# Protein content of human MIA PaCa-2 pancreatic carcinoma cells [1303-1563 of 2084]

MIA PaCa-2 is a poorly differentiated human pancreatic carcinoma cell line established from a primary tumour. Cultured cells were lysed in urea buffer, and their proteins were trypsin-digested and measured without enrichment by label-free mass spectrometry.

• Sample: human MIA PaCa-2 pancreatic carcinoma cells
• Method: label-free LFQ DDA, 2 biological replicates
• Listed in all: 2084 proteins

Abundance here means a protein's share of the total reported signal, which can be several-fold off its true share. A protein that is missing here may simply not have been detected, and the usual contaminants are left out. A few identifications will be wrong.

gene	accession	description	abundance (ppm)
UBE2D2	P62837	Ubiquitin-conjugating enzyme E2 D2	49
RAB3GAP1	Q15042	Rab3 GTPase-activating protein catalytic subunit	49
EFHD2	Q96C19	EF-hand domain-containing protein D2	49
ARHGAP1	Q07960	Rho GTPase-activating protein 1	49
UQCRQ	O14949	Cytochrome b-c1 complex subunit 8	49
RPA3	P35244	Replication protein A 14 kDa subunit	49
HIBADH	P31937	3-hydroxyisobutyrate dehydrogenase, mitochondrial	49
MTA2	O94776	Metastasis-associated protein MTA2	49
CTSZ	Q9UBR2	Cathepsin Z	49
ABCF1	Q8NE71	ATP-binding cassette sub-family F member 1	49
MIX23	Q4VC31	Protein MIX23	49
MRPL1	Q9BYD6	Large ribosomal subunit protein uL1m	48
PRPSAP1	Q14558	Phosphoribosyl pyrophosphate synthase-associated protein 1	48
POLR2B	P30876	DNA-directed RNA polymerase II subunit RPB2	48
CPT2	P23786	Carnitine O-palmitoyltransferase 2, mitochondrial	48
ILKAP	Q9H0C8	Integrin-linked kinase-associated serine/threonine phosphatase 2C	48
BAX	Q07812	Apoptosis regulator BAX	48
PFKM	P08237	ATP-dependent 6-phosphofructokinase, muscle type	47
UROD	P06132	Uroporphyrinogen decarboxylase	47
DDAH2	O95865	Putative hydrolase DDAH2	47
RALB	P11234	Ras-related protein Ral-B	47
HLA-A	P04439	HLA class I histocompatibility antigen, A alpha chain	47
CARS1	P49589	Cysteine--tRNA ligase, cytoplasmic	46
TRIP10	Q15642	Cdc42-interacting protein 4	46
CBX1	P83916	Chromobox protein homolog 1	46
NUP205	Q92621	Nuclear pore complex protein Nup205	46
VAMP2	P63027	Vesicle-associated membrane protein 2	46
TOR1AIP1	Q5JTV8	Torsin-1A-interacting protein 1	46
GNAS	P63092	Guanine nucleotide-binding protein G(s) subunit alpha isoforms short	46
IVD	P26440	Isovaleryl-CoA dehydrogenase, mitochondrial	45
EMD	P50402	Emerin	45
LAMP2	P13473	Lysosome-associated membrane glycoprotein 2	45
NOC2L	Q9Y3T9	Nucleolar complex protein 2 homolog	45
UBR4	Q5T4S7	E3 ubiquitin-protein ligase UBR4	45
GNAI3	P08754	Guanine nucleotide-binding protein G(i) subunit alpha-3	45
MRPL15	Q9P015	Large ribosomal subunit protein uL15m	45
NUP43	Q8NFH3	Nucleoporin Nup43	45
SLTM	Q9NWH9	SAFB-like transcription modulator	45
UBXN7	O94888	UBX domain-containing protein 7	45
NUP214	P35658	Nuclear pore complex protein Nup214	44
UFD1	Q92890	Ubiquitin recognition factor in ER-associated degradation protein 1	44
IGBP1	P78318	Immunoglobulin-binding protein 1	44
RRP1B	Q14684	Ribosomal RNA processing protein 1 homolog B	44
TRA2A	Q13595	Transformer-2 protein homolog alpha	44
WDR77	Q9BQA1	Methylosome protein WDR77	44
ME1	P48163	NADP-dependent malic enzyme	44
HMGN1	P05114	Non-histone chromosomal protein HMG-14	44
FAM162A	Q96A26	Protein FAM162A	44
ADAM10	O14672	Disintegrin and metalloproteinase domain-containing protein 10	44
DNTTIP2	Q5QJE6	Deoxynucleotidyltransferase terminal-interacting protein 2	44
NAE1	Q13564	NEDD8-activating enzyme E1 regulatory subunit	44
METAP1	P53582	Methionine aminopeptidase 1	44
FAM136A	Q96C01	Protein FAM136A	43
CHERP	Q8IWX8	Calcium homeostasis endoplasmic reticulum protein	43
GATAD2A	Q86YP4	Transcriptional repressor p66-alpha	43
UBE2V2	Q15819	Ubiquitin-conjugating enzyme E2 variant 2	43
SEC24B	O95487	Protein transport protein Sec24B	43
ANKFY1	Q9P2R3	Rabankyrin-5	43
CNP	P09543	2',3'-cyclic-nucleotide 3'-phosphodiesterase	42
UGGT1	Q9NYU2	UDP-glucose:glycoprotein glucosyltransferase 1	42
ANK1	P16157	Ankyrin-1	42
ABHD11	Q8NFV4	sn-1-specific diacylglycerol lipase ABHD11	42
PURB	Q96QR8	Transcriptional regulator protein Pur-beta	42
WDR36	Q8NI36	WD repeat-containing protein 36	42
RUFY1	Q96T51	RUN and FYVE domain-containing protein 1	42
ZC3H14	Q6PJT7	Zinc finger CCCH domain-containing protein 14	41
RBM17	Q96I25	Splicing factor 45	41
SHMT1	P34896	Serine hydroxymethyltransferase, cytosolic	41
LACTB2	Q53H82	Endoribonuclease LACTB2	41
CRTAP	O75718	Cartilage-associated protein	41
SHC1	P29353	SHC-transforming protein 1	41
COASY	Q13057	Bifunctional coenzyme A synthase	41
FN1	P02751	Fibronectin	41
NEDD8	Q15843	Ubiquitin-like protein NEDD8	41
NIFK	Q9BYG3	MKI67 FHA domain-interacting nucleolar phosphoprotein	40
IDE	P14735	Insulin-degrading enzyme	40
MRPL43	Q8N983	Large ribosomal subunit protein mL43	40
RAD21	O60216	Double-strand-break repair protein rad21 homolog	40
ZC3HAV1	Q7Z2W4	Zinc finger CCCH-type antiviral protein 1	40
RAB10	P61026	Ras-related protein Rab-10	40
MANF	P55145	Mesencephalic astrocyte-derived neurotrophic factor	40
MRPL11	Q9Y3B7	Large ribosomal subunit protein uL11m	40
PRRC2C	Q9Y520	Protein PRRC2C	40
HDHD5	Q9BXW7	Haloacid dehalogenase-like hydrolase domain-containing 5	39
AP1M1	Q9BXS5	AP-1 complex subunit mu-1	39
GORASP2	Q9H8Y8	Golgi reassembly-stacking protein 2	39
SEC61A1	P61619	Protein transport protein Sec61 subunit alpha isoform 1	39
YLPM1	P49750	YLP motif-containing protein 1	39
DUSP3	P51452	Dual specificity protein phosphatase 3	39
QTRT1	Q9BXR0	Queuine tRNA-ribosyltransferase catalytic subunit 1	39
NRBP1	Q9UHY1	Nuclear receptor-binding protein	38
FLOT2	Q14254	Flotillin-2	38
TMED10	P49755	Transmembrane emp24 domain-containing protein 10	38
DNAAF5	Q86Y56	Dynein axonemal assembly factor 5	38
ACOT1/ACOT2	Q86TX2	Acyl-coenzyme A thioesterase 1	38
SUPT5H	O00267	Transcription elongation factor SPT5	38
BCAM	P50895	Basal cell adhesion molecule	38
TBL3	Q12788	Transducin beta-like protein 3	38
VTA1	Q9NP79	Vacuolar protein sorting-associated protein VTA1 homolog	38
PTGR1	Q14914	Prostaglandin reductase 1	37
PPP1CB	P62140	Serine/threonine-protein phosphatase PP1-beta catalytic subunit	37
NDUFS2	O75306	NADH dehydrogenase [ubiquinone] iron-sulfur protein 2, mitochondrial	37
FOXK1	P85037	Forkhead box protein K1	37
CASK	O14936	Peripheral plasma membrane protein CASK	37
HM13	Q8TCT9	Signal peptide peptidase	37
YTHDF3	Q7Z739	YTH domain-containing family protein 3	37
PGM3	O95394	Phosphoacetylglucosamine mutase	37
PPP1R8	Q12972	Nuclear inhibitor of protein phosphatase 1	37
UTP15	Q8TED0	U3 small nucleolar RNA-associated protein 15 homolog	37
PICALM	Q13492	Phosphatidylinositol-binding clathrin assembly protein	37
TFAM	Q00059	Transcription factor A, mitochondrial	36
WDR43	Q15061	WD repeat-containing protein 43	36
SNRPE	P62304	Small nuclear ribonucleoprotein E	36
HNRNPLL	Q8WVV9	Heterogeneous nuclear ribonucleoprotein L-like	36
SRP54	P61011	Signal recognition particle subunit SRP54	36
GALK1	P51570	Galactokinase	36
TUBB4A	P04350	Tubulin beta-4A chain	36
STRN3	Q13033	Striatin-3	36
CPSF7	Q8N684	Cleavage and polyadenylation specificity factor subunit 7	36
WDHD1	O75717	WD repeat and HMG-box DNA-binding protein 1	36
DPP3	Q9NY33	Dipeptidyl peptidase 3	36
ALDOC	P09972	Fructose-bisphosphate aldolase C	36
ESYT1	Q9BSJ8	Extended synaptotagmin-1	36
GYG1	P46976	Glycogenin-1	36
TRMT112	Q9UI30	Multifunctional methyltransferase subunit TRM112-like protein	36
RPA2	P15927	Replication protein A 32 kDa subunit	35
LSM3	P62310	U6 snRNA-associated Sm-like protein LSm3	35
ELP1	O95163	Elongator complex protein 1	35
DCAF13	Q9NV06	DDB1- and CUL4-associated factor 13	35
FKBP8	Q14318	Peptidyl-prolyl cis-trans isomerase FKBP8	35
THYN1	Q9P016	Thymocyte nuclear protein 1	35
OCIAD1	Q9NX40	OCIA domain-containing protein 1	35
NUFIP2	Q7Z417	FMR1-interacting protein NUFIP2	35
SRSF10	O75494	Serine/arginine-rich splicing factor 10	35
IRF2BP2	Q7Z5L9	Interferon regulatory factor 2-binding protein 2	34
FAHD2A/FAHD2B	Q96GK7	Oxaloacetate tautomerase FAHD2A, mitochondrial	34
BCCIP	Q9P287	BRCA2 and CDKN1A-interacting protein	34
PSMD9	O00233	26S proteasome non-ATPase regulatory subunit 9	34
CEBPZ	Q03701	CCAAT/enhancer-binding protein zeta	34
HGS	O14964	Hepatocyte growth factor-regulated tyrosine kinase substrate	34
MSH6	P52701	DNA mismatch repair protein Msh6	34
DHRS2	Q13268	Dehydrogenase/reductase SDR family member 2, mitochondrial	34
DYNLT1	P63172	Dynein light chain Tctex-type 1	34
METAP2	P50579	Methionine aminopeptidase 2	34
MYO18A	Q92614	Unconventional myosin-XVIIIa	34
ACSF2	Q96CM8	Medium-chain acyl-CoA ligase ACSF2, mitochondrial	34
NTMT1	Q9BV86	N-terminal Xaa-Pro-Lys N-methyltransferase 1	34
TRIR	Q9BQ61	Telomerase RNA component interacting RNase	34
USP9X	Q93008	Ubiquitin carboxyl-terminal hydrolase 9X	33
UBQLN2	Q9UHD9	Ubiquilin-2	33
CSNK2A2	P19784	Casein kinase II subunit alpha'	33
LIN7C	Q9NUP9	Protein lin-7 homolog C	33
ATP2A2	P16615	Sarcoplasmic/endoplasmic reticulum calcium ATPase 2	33
GIGYF2	Q6Y7W6	GRB10-interacting GYF protein 2	33
PACSIN2	Q9UNF0	Protein kinase C and casein kinase substrate in neurons protein 2	33
UTP14A	Q9BVJ6	U3 small nucleolar RNA-associated protein 14 homolog A	33
TIMM8A	O60220	Mitochondrial import inner membrane translocase subunit Tim8 A	33
B2M	P61769	Beta-2-microglobulin	33
BCKDHA	P12694	2-oxoisovalerate dehydrogenase subunit alpha, mitochondrial	33
UFL1	O94874	E3 UFM1-protein ligase 1	33
HEBP1	Q9NRV9	Heme-binding protein 1	33
SAR1A	Q9NR31	Small COPII coat GTPase SAR1A	33
NDUFV2	P19404	NADH dehydrogenase [ubiquinone] flavoprotein 2, mitochondrial	32
CYRIB	Q9NUQ9	CYFIP-related Rac1 interactor B	32
TOMM40	O96008	Mitochondrial import receptor subunit TOM40 homolog	32
UQCRFS1/UQCRFS1P1	P47985	Cytochrome b-c1 complex subunit Rieske, mitochondrial	32
H1-10	Q92522	Histone H1.10	32
LANCL1	O43813	Glutathione S-transferase LANCL1	32
GLRX5	Q86SX6	Glutaredoxin-related protein 5, mitochondrial	32
STXBP3	O00186	Syntaxin-binding protein 3	32
P4HA1	P13674	Prolyl 4-hydroxylase subunit alpha-1	32
POR	P16435	NADPH--cytochrome P450 reductase	32
NUCB2	P80303	Nucleobindin-2	31
GCLM	P48507	Glutamate--cysteine ligase regulatory subunit	31
ATP6V1C1	P21283	V-type proton ATPase subunit C 1	31
PM20D2	Q8IYS1	Xaa-Arg dipeptidase	31
CARHSP1	Q9Y2V2	Calcium-regulated heat-stable protein 1	31
POLD1	P28340	DNA polymerase delta catalytic subunit	31
PLRG1	O43660	Pleiotropic regulator 1	31
CBX5	P45973	Chromobox protein homolog 5	31
IMPDH1	P20839	Inosine-5'-monophosphate dehydrogenase 1	31
RPF2	Q9H7B2	Ribosome production factor 2 homolog	31
OGFR	Q9NZT2	Opioid growth factor receptor	31
GCSH	P23434	Glycine cleavage system H protein, mitochondrial	31
ATP6V1E1	P36543	V-type proton ATPase subunit E 1	31
EIF4EBP1	Q13541	Eukaryotic translation initiation factor 4E-binding protein 1	31
ATP1B3	P54709	Sodium/potassium-transporting ATPase subunit beta-3	31
SLC16A1	P53985	Monocarboxylate transporter 1	31
MOB1A	Q9H8S9	MOB kinase activator 1A	31
JAG1	P78504	Protein jagged-1	30
CDK5RAP3	Q96JB5	CDK5 regulatory subunit-associated protein 3	30
MPHOSPH10	O00566	U3 small nucleolar ribonucleoprotein protein MPP10	30
ARF5	P84085	ADP-ribosylation factor 5	30
ATP6V1G1	O75348	V-type proton ATPase subunit G 1	30
CDK5	Q00535	Cyclin-dependent kinase 5	30
ADI1	Q9BV57	Acireductone dioxygenase	30
AGK	Q53H12	Acylglycerol kinase, mitochondrial	30
RFC2	P35250	Replication factor C subunit 2	30
ENO2	P09104	Gamma-enolase	30
NOL3	O60936	Nucleolar protein 3	30
PFDN5	Q99471	Prefoldin subunit 5	30
CUL3	Q13618	Cullin-3	30
LSM2	Q9Y333	U6 snRNA-associated Sm-like protein LSm2	30
VNN1	O95497	Pantetheinase	30
STRBP	Q96SI9	Spermatid perinuclear RNA-binding protein	29
IST1	P53990	IST1 homolog	29
PHPT1	Q9NRX4	14 kDa phosphohistidine phosphatase	29
CD2AP	Q9Y5K6	CD2-associated protein	29
CHLSN	Q9BRJ6	Protein cholesin	29
NCKAP1	Q9Y2A7	Nck-associated protein 1	28
CZIB	Q9NWV4	CXXC motif containing zinc binding protein	28
FBXO2	Q9UK22	F-box only protein 2	28
EXOSC1	Q9Y3B2	Exosome complex component CSL4	28
SF3B4	Q15427	Splicing factor 3B subunit 4	28
CTNNBL1	Q8WYA6	Beta-catenin-like protein 1	28
GTF2F2	P13984	General transcription factor IIF subunit 2	28
KIF2A	O00139	Kinesin-like protein KIF2A	28
NUP54	Q7Z3B4	Nucleoporin p54	28
DIABLO	Q9NR28	Diablo IAP-binding mitochondrial protein	28
AK3	Q9UIJ7	GTP:AMP phosphotransferase AK3, mitochondrial	28
SKIC8	Q9GZS3	Superkiller complex protein 8	28
TIAL1	Q01085	Nucleolysin TIAR	28
HEXA	P06865	Beta-hexosaminidase subunit alpha	28
NUDT19	A8MXV4	Acyl-coenzyme A diphosphatase NUDT19	27
PLS3	P13797	Plastin-3	27
WDR82	Q6UXN9	WD repeat-containing protein 82	27
RBM47	A0AV96	RNA-binding protein 47	27
FAM98B	Q52LJ0	Protein FAM98B	27
HP1BP3	Q5SSJ5	Heterochromatin protein 1-binding protein 3	27
TUBA4A	P68366	Tubulin alpha-4A chain	27
RSU1	Q15404	Ras suppressor protein 1	27
GNL1	P36915	Guanine nucleotide-binding protein-like 1	27
CTPS2	Q9NRF8	CTP synthase 2	27
COL6A1	P12109	Collagen alpha-1(VI) chain	27
TNS3	Q68CZ2	Tensin-3	27
GLB1	P16278	Beta-galactosidase	26
PLOD1	Q02809	Procollagen-lysine,2-oxoglutarate 5-dioxygenase 1	26
DBI	P07108	Acyl-CoA-binding protein	26
TPP1	O14773	Tripeptidyl-peptidase 1	26
ABCF3	Q9NUQ8	ATP-binding cassette sub-family F member 3	26
LAS1L	Q9Y4W2	Ribosomal biogenesis protein LAS1L	26
COL1A1	P02452	Collagen alpha-1(I) chain	26
SH3BGRL3	Q9H299	SH3 domain-binding glutamic acid-rich-like protein 3	26
COA4	Q9NYJ1	Cytochrome c oxidase assembly factor 4 homolog, mitochondrial	26
PUM1	Q14671	Pumilio homolog 1	26
PNPO	Q9NVS9	Pyridoxine-5'-phosphate oxidase	26
LBR	Q14739	Delta(14)-sterol reductase LBR	26
KPNA6/KPNA5	O60684	Importin subunit alpha-7	26
ACADSB	P45954	Short/branched chain specific acyl-CoA dehydrogenase, mitochondrial	26
SERPINE1	P05121	Plasminogen activator inhibitor 1	26
MYO6	Q9UM54	Unconventional myosin-VI	25
HKDC1	Q2TB90	Hexokinase HKDC1	25
SAMHD1	Q9Y3Z3	Deoxynucleoside triphosphate triphosphohydrolase SAMHD1	25
ARL3	P36405	ADP-ribosylation factor-like protein 3	25
SMARCA5	O60264	SWI/SNF-related matrix-associated actin-dependent regulator of chromatin subfamily A member 5	25
LYAR	Q9NX58	Cell growth-regulating nucleolar protein	25
TIA1	P31483	Cytotoxic granule associated RNA binding protein TIA1	25
NIBAN2	Q96TA1	Protein Niban 2	25
TMA7	Q9Y2S6	Translation machinery-associated protein 7	25
M6PR	P20645	Cation-dependent mannose-6-phosphate receptor	25
CORO7	P57737	Coronin-7	25